KDSR, 3-dehydrosphinganine reductase in Sus scrofa [A0A5G2QJG8]

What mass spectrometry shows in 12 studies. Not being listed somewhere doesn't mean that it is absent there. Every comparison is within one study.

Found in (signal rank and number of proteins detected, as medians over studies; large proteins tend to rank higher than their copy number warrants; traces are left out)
breast [no. 670 of 2200 (1 study)]
granulosa cells [no. 1200 of 4300 (1 study)]
pancreas [no. 1900 of 6000 (1 study)]
pituitary gland [no. 2100 of 6400 (1 study)]
peripheral blood mononuclear cells [no. 1400 of 2800 (1 study)]
artery [no. 1300 of 2100 (1 study)]
cecum [no. 2100 of 3500 (1 study)]
pancreatic ductal organoids [no. 3300 of 8300 (1 study)]
anterior pituitary cells [no. 2900 of 6400 (1 study)]
distal colon [no. 2100 of 3200 (1 study)]
caudate nucleus [no. 3200 of 5100 (1 study)]
lung [no. 3000 of 4600 (1 study)]
lung [no. 3600 of 6100 (1 study)]

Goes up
backfat of Ningxiang barrow pigs; 240 days vs 60 days of age: 1.4× (n=3)
backfat of Ningxiang barrow pigs; 360 days vs 60 days of age: 1.4× (n=3)